Danio rerio E3 ubiquitin-protein ligase NEDD4-like (nedd4l)

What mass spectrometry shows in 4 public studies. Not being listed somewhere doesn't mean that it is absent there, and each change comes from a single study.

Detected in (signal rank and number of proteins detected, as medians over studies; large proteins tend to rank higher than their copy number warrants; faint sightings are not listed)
  PAC2 cells	no. 3000 of 6400 (1 study)
  sperm	no. 2600 of 4700 (1 study)
  ventricle	no. 3100 of 5000 (1 study)
  atrium	no. 3200 of 5300 (1 study)
  embryo	no. 4400 of 7700 (1 study)